## Protocadherin gamma-C3 (PCDHGA4), Sus scrofa

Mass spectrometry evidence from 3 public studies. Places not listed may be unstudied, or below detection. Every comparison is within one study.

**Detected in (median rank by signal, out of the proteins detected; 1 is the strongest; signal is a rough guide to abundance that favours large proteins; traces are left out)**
• cerebrospinal fluid: #420 of 740 (1 study)
• pituitary gland: #3700 of 6400 (1 study)
• caudate nucleus: #3500 of 5100 (1 study)
• liver: #3900 of 5600 (1 study)